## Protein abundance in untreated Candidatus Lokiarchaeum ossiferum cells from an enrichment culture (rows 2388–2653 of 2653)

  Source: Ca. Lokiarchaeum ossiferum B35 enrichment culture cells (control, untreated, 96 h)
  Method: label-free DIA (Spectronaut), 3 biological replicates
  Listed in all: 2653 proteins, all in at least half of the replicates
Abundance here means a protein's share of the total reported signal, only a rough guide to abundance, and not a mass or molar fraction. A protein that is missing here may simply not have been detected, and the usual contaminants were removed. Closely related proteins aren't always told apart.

| id | protein name | amount (ppm) | detected in |
| --- | --- | --- | --- |
| GNAMCCOK_01540 | hypothetical protein | 7.9 | 2/3 |
| GNAMCCOK_00491 | hypothetical protein | 7.9 | 3/3 |
| GNAMCCOK_00651 | hypothetical protein | 7.8 | 3/3 |
| GNAMCCOK_02935 | hypothetical protein | 7.8 | 3/3 |
| GNAMCCOK_00907 | hypothetical protein | 7.8 | 3/3 |
| GNAMCCOK_05053 | Acetate--CoA ligase | 7.8 | 3/3 |
| GNAMCCOK_01168 | hypothetical protein | 7.7 | 3/3 |
| GNAMCCOK_01456 | Isopropylmalate/citramalate isomerase large subunit | 7.7 | 2/3 |
| GNAMCCOK_02864 | Threonylcarbamoyl-AMP synthase | 7.7 | 3/3 |
| GNAMCCOK_00981 | hypothetical protein | 7.7 | 2/3 |
| GNAMCCOK_04628 | hypothetical protein | 7.6 | 2/3 |
| GNAMCCOK_04958 | hypothetical protein | 7.6 | 2/3 |
| GNAMCCOK_03825 | hypothetical protein | 7.6 | 2/3 |
| GNAMCCOK_00128 | hypothetical protein | 7.6 | 2/3 |
| GNAMCCOK_03188 | hypothetical protein | 7.5 | 2/3 |
| GNAMCCOK_03972 | Acetyltransferase YpeA | 7.5 | 3/3 |
| GNAMCCOK_00964 | hypothetical protein | 7.5 | 2/3 |
| GNAMCCOK_01002 | hypothetical protein | 7.5 | 3/3 |
| GNAMCCOK_01715 | hypothetical protein | 7.5 | 3/3 |
| GNAMCCOK_04341 | hypothetical protein | 7.5 | 2/3 |
| GNAMCCOK_02674 | 2-dehydropantoate 2-reductase | 7.4 | 2/3 |
| GNAMCCOK_03656 | Sensor histidine kinase RcsC | 7.4 | 3/3 |
| GNAMCCOK_01078 | hypothetical protein | 7.4 | 2/3 |
| GNAMCCOK_03513 | hypothetical protein | 7.4 | 2/3 |
| GNAMCCOK_03420 | Vitamin B12 import ATP-binding protein BtuD | 7.4 | 3/3 |
| GNAMCCOK_01286 | hypothetical protein | 7.4 | 2/3 |
| GNAMCCOK_04376 | hypothetical protein | 7.3 | 3/3 |
| GNAMCCOK_00997 | DEAD-box ATP-dependent RNA helicase CshB | 7.3 | 2/3 |
| GNAMCCOK_02660 | hypothetical protein | 7.3 | 3/3 |
| GNAMCCOK_02810 | hypothetical protein | 7.3 | 3/3 |
| GNAMCCOK_04292 | hypothetical protein | 7.2 | 2/3 |
| GNAMCCOK_02187 | hypothetical protein | 7.2 | 2/3 |
| GNAMCCOK_04363 | hypothetical protein | 7.2 | 2/3 |
| GNAMCCOK_02295 | hypothetical protein | 7.2 | 3/3 |
| GNAMCCOK_05007 | hypothetical protein | 7.2 | 2/3 |
| GNAMCCOK_01962 | hypothetical protein | 7.1 | 2/3 |
| GNAMCCOK_03571 | hypothetical protein | 7.1 | 3/3 |
| GNAMCCOK_00176 | hypothetical protein | 7.1 | 2/3 |
| GNAMCCOK_03902 | hypothetical protein | 7 | 2/3 |
| GNAMCCOK_04694 | hypothetical protein | 7 | 3/3 |
| GNAMCCOK_05018 | hypothetical protein | 7 | 3/3 |
| GNAMCCOK_02297 | hypothetical protein | 7 | 2/3 |
| GNAMCCOK_02186 | hypothetical protein | 7 | 3/3 |
| GNAMCCOK_03050 | 3'-5' exonuclease DinG | 6.9 | 2/3 |
| GNAMCCOK_00180 | Ferredoxin | 6.9 | 2/3 |
| GNAMCCOK_03567 | hypothetical protein | 6.9 | 3/3 |
| GNAMCCOK_04138 | hypothetical protein | 6.9 | 2/3 |
| GNAMCCOK_00762 | hypothetical protein | 6.9 | 2/3 |
| GNAMCCOK_00617 | Acetate--CoA ligase | 6.9 | 2/3 |
| GNAMCCOK_01018 | hypothetical protein | 6.9 | 3/3 |
| GNAMCCOK_03908 | hypothetical protein | 6.9 | 2/3 |
| GNAMCCOK_00659 | Vitamin B12 import ATP-binding protein BtuD | 6.9 | 2/3 |
| GNAMCCOK_03082 | hypothetical protein | 6.9 | 3/3 |
| GNAMCCOK_00395 | putative HTH-type transcriptional regulator | 6.9 | 3/3 |
| GNAMCCOK_01910 | hypothetical protein | 6.9 | 2/3 |
| GNAMCCOK_03703 | hypothetical protein | 6.9 | 2/3 |
| GNAMCCOK_03840 | Serine/threonine-protein kinase PknD | 6.8 | 2/3 |
| GNAMCCOK_02328 | hypothetical protein | 6.8 | 2/3 |
| GNAMCCOK_03729 | hypothetical protein | 6.8 | 3/3 |
| GNAMCCOK_04863 | hypothetical protein | 6.8 | 3/3 |
| GNAMCCOK_04922 | hypothetical protein | 6.8 | 3/3 |
| GNAMCCOK_03976 | hypothetical protein | 6.8 | 3/3 |
| GNAMCCOK_00784 | hypothetical protein | 6.8 | 3/3 |
| GNAMCCOK_03452 | putative methanogenesis regulatory protein FilR2 | 6.8 | 3/3 |
| GNAMCCOK_04797 | hypothetical protein | 6.7 | 2/3 |
| GNAMCCOK_01159 | hypothetical protein | 6.7 | 3/3 |
| GNAMCCOK_05041 | hypothetical protein | 6.7 | 3/3 |
| GNAMCCOK_04748 | Tryptophan synthase beta chain | 6.7 | 3/3 |
| GNAMCCOK_04808 | hypothetical protein | 6.6 | 3/3 |
| GNAMCCOK_02900 | hypothetical protein | 6.6 | 3/3 |
| GNAMCCOK_04532 | 2-methoxy-6-polyprenyl-1,4-benzoquinol methylase, mitochondrial | 6.6 | 2/3 |
| GNAMCCOK_04784 | Indolepyruvate oxidoreductase subunit IorA | 6.6 | 3/3 |
| GNAMCCOK_03053 | Glutamine--fructose-6-phosphate aminotransferase [isomerizing] | 6.5 | 2/3 |
| GNAMCCOK_03856 | hypothetical protein | 6.5 | 3/3 |
| GNAMCCOK_04325 | hypothetical protein | 6.5 | 2/3 |
| GNAMCCOK_04884 | hypothetical protein | 6.4 | 2/3 |
| GNAMCCOK_01094 | Diacetylchitobiose deacetylase | 6.4 | 2/3 |
| GNAMCCOK_01796 | Mycothiol acetyltransferase | 6.4 | 2/3 |
| GNAMCCOK_02326 | hypothetical protein | 6.4 | 3/3 |
| GNAMCCOK_03685 | Shikimate dehydrogenase (NADP(+)) | 6.4 | 2/3 |
| GNAMCCOK_01906 | hypothetical protein | 6.4 | 3/3 |
| GNAMCCOK_00559 | UDP-4-amino-4-deoxy-L-arabinose--oxoglutarate aminotransferase | 6.3 | 2/3 |
| GNAMCCOK_04348 | Undecaprenyl-phosphate 4-deoxy-4-formamido-L-arabinose transferase | 6.3 | 2/3 |
| GNAMCCOK_01190 | hypothetical protein | 6.2 | 2/3 |
| GNAMCCOK_04746 | hypothetical protein | 6.2 | 3/3 |
| GNAMCCOK_00590 | hypothetical protein | 6.2 | 2/3 |
| GNAMCCOK_03667 | hypothetical protein | 6.1 | 3/3 |
| GNAMCCOK_04669 | hypothetical protein | 6.1 | 2/3 |
| GNAMCCOK_02082 | 2-methoxy-6-polyprenyl-1,4-benzoquinol methylase, mitochondrial | 6.1 | 2/3 |
| GNAMCCOK_02815 | hypothetical protein | 6.1 | 3/3 |
| GNAMCCOK_01446 | hypothetical protein | 6.1 | 3/3 |
| GNAMCCOK_01591 | Protein | 6 | 2/3 |
| GNAMCCOK_04668 | DNA repair protein NreA | 6 | 2/3 |
| GNAMCCOK_01948 | hypothetical protein | 6 | 2/3 |
| GNAMCCOK_02194 | Alanine--tRNA ligase | 6 | 2/3 |
| GNAMCCOK_03480 | NAD-dependent alcohol dehydrogenase | 6 | 2/3 |
| GNAMCCOK_04930 | hypothetical protein | 6 | 2/3 |
| GNAMCCOK_04545 | hypothetical protein | 6 | 3/3 |
| GNAMCCOK_01505 | hypothetical protein | 5.9 | 2/3 |
| GNAMCCOK_04145 | hypothetical protein | 5.9 | 3/3 |
| GNAMCCOK_02683 | RIO-type serine/threonine-protein kinase Rio1 | 5.9 | 2/3 |
| GNAMCCOK_03333 | hypothetical protein | 5.9 | 2/3 |
| GNAMCCOK_01938 | Vitamin B12 import ATP-binding protein BtuD | 5.9 | 3/3 |
| GNAMCCOK_01157 | hypothetical protein | 5.9 | 3/3 |
| GNAMCCOK_04110 | hypothetical protein | 5.9 | 2/3 |
| GNAMCCOK_02459 | Sensor histidine kinase RcsC | 5.8 | 3/3 |
| GNAMCCOK_00554 | Pyrophosphatase PpaX | 5.8 | 2/3 |
| GNAMCCOK_04760 | hypothetical protein | 5.7 | 3/3 |
| GNAMCCOK_05037 | Alanine racemase | 5.7 | 2/3 |
| GNAMCCOK_00292 | hypothetical protein | 5.6 | 3/3 |
| GNAMCCOK_03212 | hypothetical protein | 5.6 | 2/3 |
| GNAMCCOK_00823 | Anaerobic glycerol-3-phosphate dehydrogenase subunit B | 5.6 | 2/3 |
| GNAMCCOK_02280 | hypothetical protein | 5.6 | 3/3 |
| GNAMCCOK_03190 | hypothetical protein | 5.6 | 3/3 |
| GNAMCCOK_03400 | putative ATP-dependent RNA helicase | 5.6 | 3/3 |
| GNAMCCOK_01017 | Arsenate reductase | 5.6 | 3/3 |
| GNAMCCOK_04382 | hypothetical protein | 5.6 | 2/3 |
| GNAMCCOK_00402 | hypothetical protein | 5.5 | 2/3 |
| GNAMCCOK_04153 | Fe(2+) transporter FeoB | 5.5 | 2/3 |
| GNAMCCOK_04128 | hypothetical protein | 5.5 | 2/3 |
| GNAMCCOK_02532 | hypothetical protein | 5.5 | 2/3 |
| GNAMCCOK_01544 | hypothetical protein | 5.5 | 2/3 |
| GNAMCCOK_04168 | Sensor histidine kinase RcsC | 5.4 | 2/3 |
| GNAMCCOK_02481 | hypothetical protein | 5.4 | 2/3 |
| GNAMCCOK_04013 | hypothetical protein | 5.4 | 2/3 |
| GNAMCCOK_05032 | hypothetical protein | 5.3 | 2/3 |
| GNAMCCOK_04548 | hypothetical protein | 5.3 | 2/3 |
| GNAMCCOK_01749 | hypothetical protein | 5.3 | 2/3 |
| GNAMCCOK_03402 | hypothetical protein | 5.3 | 2/3 |
| GNAMCCOK_01424 | hypothetical protein | 5.3 | 2/3 |
| GNAMCCOK_04371 | hypothetical protein | 5.2 | 2/3 |
| GNAMCCOK_04891 | hypothetical protein | 5.2 | 2/3 |
| GNAMCCOK_00388 | hypothetical protein | 5.2 | 2/3 |
| GNAMCCOK_05021 | hypothetical protein | 5.1 | 2/3 |
| GNAMCCOK_03332 | hypothetical protein | 5.1 | 2/3 |
| GNAMCCOK_02034 | Sensor histidine kinase RcsC | 5.1 | 2/3 |
| GNAMCCOK_03657 | hypothetical protein | 5.1 | 2/3 |
| GNAMCCOK_02238 | hypothetical protein | 5.1 | 2/3 |
| GNAMCCOK_00697 | hypothetical protein | 5.1 | 3/3 |
| GNAMCCOK_04329 | hypothetical protein | 5.1 | 2/3 |
| GNAMCCOK_00922 | hypothetical protein | 5 | 2/3 |
| GNAMCCOK_02941 | hypothetical protein | 5 | 3/3 |
| GNAMCCOK_02236 | hypothetical protein | 5 | 2/3 |
| GNAMCCOK_01069 | hypothetical protein | 5 | 2/3 |
| GNAMCCOK_01930 | hypothetical protein | 5 | 3/3 |
| GNAMCCOK_00071 | hypothetical protein | 4.9 | 2/3 |
| GNAMCCOK_04471 | hypothetical protein | 4.9 | 2/3 |
| GNAMCCOK_04430 | hypothetical protein | 4.9 | 3/3 |
| GNAMCCOK_00769 | hypothetical protein | 4.8 | 3/3 |
| GNAMCCOK_02093 | hypothetical protein | 4.8 | 3/3 |
| GNAMCCOK_00745 | hypothetical protein | 4.8 | 2/3 |
| GNAMCCOK_00842 | hypothetical protein | 4.8 | 2/3 |
| GNAMCCOK_00936 | hypothetical protein | 4.8 | 3/3 |
| GNAMCCOK_02021 | H(2)/formate:CoB-CoM heterodisulfide,ferredoxin reductase subunit A | 4.8 | 2/3 |
| GNAMCCOK_04361 | hypothetical protein | 4.7 | 2/3 |
| GNAMCCOK_02510 | hypothetical protein | 4.7 | 2/3 |
| GNAMCCOK_01653 | hypothetical protein | 4.7 | 2/3 |
| GNAMCCOK_00032 | hypothetical protein | 4.7 | 2/3 |
| GNAMCCOK_00570 | hypothetical protein | 4.7 | 3/3 |
| GNAMCCOK_01063 | hypothetical protein | 4.7 | 2/3 |
| GNAMCCOK_03999 | hypothetical protein | 4.6 | 2/3 |
| GNAMCCOK_04756 | hypothetical protein | 4.6 | 3/3 |
| GNAMCCOK_04735 | hypothetical protein | 4.6 | 2/3 |
| GNAMCCOK_00764 | RNA polymerase-associated protein RapA | 4.6 | 2/3 |
| GNAMCCOK_01922 | hypothetical protein | 4.5 | 2/3 |
| GNAMCCOK_02139 | hypothetical protein | 4.5 | 2/3 |
| GNAMCCOK_01124 | hypothetical protein | 4.5 | 2/3 |
| GNAMCCOK_03167 | hypothetical protein | 4.4 | 2/3 |
| GNAMCCOK_03069 | Dihydroxy-acid dehydratase | 4.4 | 2/3 |
| GNAMCCOK_01768 | hypothetical protein | 4.4 | 2/3 |
| GNAMCCOK_01115 | Beta-galactosidase | 4.4 | 2/3 |
| GNAMCCOK_03918 | Chemotaxis protein CheA | 4.4 | 3/3 |
| GNAMCCOK_00327 | hypothetical protein | 4.4 | 2/3 |
| GNAMCCOK_01701 | butyrate:acetyl-CoA coenzyme A-transferase | 4.4 | 2/3 |
| GNAMCCOK_00893 | hypothetical protein | 4.3 | 2/3 |
| GNAMCCOK_01782 | hypothetical protein | 4.3 | 2/3 |
| GNAMCCOK_02080 | hypothetical protein | 4.3 | 3/3 |
| GNAMCCOK_03661 | hypothetical protein | 4.3 | 3/3 |
| GNAMCCOK_04099 | Trehalose/maltose import ATP-binding protein MalK | 4.3 | 2/3 |
| GNAMCCOK_04305 | hypothetical protein | 4.3 | 2/3 |
| GNAMCCOK_00332 | hypothetical protein | 4.2 | 2/3 |
| GNAMCCOK_00481 | hypothetical protein | 4.2 | 2/3 |
| GNAMCCOK_01795 | hypothetical protein | 4.2 | 2/3 |
| GNAMCCOK_03923 | hypothetical protein | 4.1 | 2/3 |
| GNAMCCOK_04556 | hypothetical protein | 4.1 | 2/3 |
| GNAMCCOK_03398 | hypothetical protein | 4.1 | 2/3 |
| GNAMCCOK_03086 | hypothetical protein | 4.1 | 2/3 |
| GNAMCCOK_00214 | hypothetical protein | 4.1 | 3/3 |
| GNAMCCOK_03608 | hypothetical protein | 4 | 2/3 |
| GNAMCCOK_02821 | hypothetical protein | 4 | 3/3 |
| GNAMCCOK_01732 | hypothetical protein | 4 | 2/3 |
| GNAMCCOK_01812 | hypothetical protein | 3.9 | 2/3 |
| GNAMCCOK_02838 | tRNA (guanine(37)-N1)-methyltransferase Trm5b | 3.8 | 2/3 |
| GNAMCCOK_00228 | Cell division coordinator CpoB | 3.8 | 2/3 |
| GNAMCCOK_00595 | 4-hydroxybutyrate--CoA ligase 2 | 3.8 | 3/3 |
| GNAMCCOK_00247 | hypothetical protein | 3.8 | 2/3 |
| GNAMCCOK_02703 | hypothetical protein | 3.8 | 2/3 |
| GNAMCCOK_03323 | Glyceraldehyde 3-phosphate phosphatase | 3.7 | 3/3 |
| GNAMCCOK_03377 | hypothetical protein | 3.7 | 3/3 |
| GNAMCCOK_02278 | manganese-dependent inorganic pyrophosphatase | 3.7 | 2/3 |
| GNAMCCOK_03614 | DNA repair and recombination protein RadA | 3.7 | 2/3 |
| GNAMCCOK_01059 | hypothetical protein | 3.7 | 3/3 |
| GNAMCCOK_03274 | hypothetical protein | 3.6 | 2/3 |
| GNAMCCOK_00698 | hypothetical protein | 3.6 | 2/3 |
| GNAMCCOK_05094 | hypothetical protein | 3.6 | 2/3 |
| GNAMCCOK_04295 | D-inositol-3-phosphate glycosyltransferase | 3.6 | 2/3 |
| GNAMCCOK_03120 | Histidine biosynthesis bifunctional protein HisIE | 3.5 | 2/3 |
| GNAMCCOK_03012 | Adaptive-response sensory-kinase SasA | 3.5 | 2/3 |
| GNAMCCOK_03260 | Fumarate reductase (CoM/CoB) subunit A | 3.4 | 2/3 |
| GNAMCCOK_01692 | hypothetical protein | 3.4 | 3/3 |
| GNAMCCOK_00483 | hypothetical protein | 3.4 | 3/3 |
| GNAMCCOK_03648 | hypothetical protein | 3.3 | 2/3 |
| GNAMCCOK_02877 | 3',5'-cyclic adenosine monophosphate phosphodiesterase CpdA | 3.3 | 2/3 |
| GNAMCCOK_03885 | Sensor histidine kinase RcsC | 3.3 | 2/3 |
| GNAMCCOK_03302 | Sensor histidine kinase RcsC | 3.3 | 2/3 |
| GNAMCCOK_04675 | hypothetical protein | 3.3 | 2/3 |
| GNAMCCOK_03961 | hypothetical protein | 3.2 | 2/3 |
| GNAMCCOK_03846 | hypothetical protein | 3.2 | 2/3 |
| GNAMCCOK_04234 | hypothetical protein | 3.2 | 2/3 |
| GNAMCCOK_01074 | hypothetical protein | 3.2 | 2/3 |
| GNAMCCOK_01844 | hypothetical protein | 3.2 | 2/3 |
| GNAMCCOK_04036 | hypothetical protein | 3.2 | 2/3 |
| GNAMCCOK_00015 | hypothetical protein | 3.2 | 2/3 |
| GNAMCCOK_04779 | hypothetical protein | 3.1 | 2/3 |
| GNAMCCOK_03639 | hypothetical protein | 3.1 | 3/3 |
| GNAMCCOK_00939 | hypothetical protein | 3.1 | 2/3 |
| GNAMCCOK_02263 | tRNA uridine(34) acetyltransferase | 3.1 | 3/3 |
| GNAMCCOK_03002 | hypothetical protein | 3.1 | 2/3 |
| GNAMCCOK_04042 | hypothetical protein | 3 | 2/3 |
| GNAMCCOK_02506 | hypothetical protein | 3 | 2/3 |
| GNAMCCOK_00661 | hypothetical protein | 2.9 | 2/3 |
| GNAMCCOK_01276 | hypothetical protein | 2.8 | 2/3 |
| GNAMCCOK_01639 | Copper-exporting P-type ATPase B | 2.8 | 2/3 |
| GNAMCCOK_01301 | hypothetical protein | 2.7 | 2/3 |
| GNAMCCOK_05039 | Vitamin B12 import ATP-binding protein BtuD | 2.7 | 2/3 |
| GNAMCCOK_02066 | hypothetical protein | 2.7 | 2/3 |
| GNAMCCOK_01775 | hypothetical protein | 2.7 | 2/3 |
| GNAMCCOK_03204 | 2,3-bisphosphoglycerate-dependent phosphoglycerate mutase | 2.6 | 2/3 |
| GNAMCCOK_00250 | hypothetical protein | 2.6 | 2/3 |
| GNAMCCOK_03786 | hypothetical protein | 2.6 | 2/3 |
| GNAMCCOK_00282 | hypothetical protein | 2.6 | 2/3 |
| GNAMCCOK_03000 | hypothetical protein | 2.6 | 2/3 |
| GNAMCCOK_01771 | Acetate--CoA ligase | 2.5 | 2/3 |
| GNAMCCOK_00103 | HTH-type transcriptional regulator SgrR | 2.4 | 2/3 |
| GNAMCCOK_03461 | hypothetical protein | 2.4 | 2/3 |
| GNAMCCOK_03124 | hypothetical protein | 2.3 | 2/3 |
| GNAMCCOK_01411 | hypothetical protein | 2.3 | 2/3 |
| GNAMCCOK_01551 | hypothetical protein | 2.3 | 3/3 |
| GNAMCCOK_00003 | hypothetical protein | 2.3 | 2/3 |
| GNAMCCOK_03142 | hypothetical protein | 2.3 | 2/3 |
| GNAMCCOK_02296 | hypothetical protein | 2.3 | 2/3 |
| GNAMCCOK_03036 | Dihydroxy-acid dehydratase | 2.3 | 3/3 |
| GNAMCCOK_02335 | hypothetical protein | 2.2 | 2/3 |
| GNAMCCOK_02516 | Glutamine--fructose-6-phosphate aminotransferase [isomerizing] | 2.2 | 2/3 |
| GNAMCCOK_01246 | hypothetical protein | 2.2 | 2/3 |
| GNAMCCOK_02886 | hypothetical protein | 1.9 | 2/3 |
| GNAMCCOK_00855 | hypothetical protein | 1.9 | 2/3 |
| GNAMCCOK_00511 | hypothetical protein | 1.9 | 2/3 |
| GNAMCCOK_03538 | hypothetical protein | 1.9 | 2/3 |
| GNAMCCOK_01783 | hypothetical protein | 1.8 | 3/3 |
| GNAMCCOK_04568 | hypothetical protein | 1.8 | 2/3 |
| GNAMCCOK_00705 | hypothetical protein | 1.8 | 2/3 |
| GNAMCCOK_03496 | hypothetical protein | 1.8 | 2/3 |
| GNAMCCOK_03103 | Vitamin B12 import ATP-binding protein BtuD | 1.3 | 2/3 |
| GNAMCCOK_03356 | hypothetical protein | 1.1 | 3/3 |
| GNAMCCOK_02126 | 3-phosphoshikimate 1-carboxyvinyltransferase | 0.98 | 2/3 |